Title: cCMP

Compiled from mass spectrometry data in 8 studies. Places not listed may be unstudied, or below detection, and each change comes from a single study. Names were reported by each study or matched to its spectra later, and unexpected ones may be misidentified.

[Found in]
- infected red blood cells (Plasmodium falciparum with Homo sapiens): 4 studies
- red blood cells (Homo sapiens): 1 study
- blood plasma (Homo sapiens): 1 study
- bone marrow (Mus musculus): 1 study
- microglia (Mus musculus): 1 study
- infected red blood cells (Plasmodium falciparum): 1 study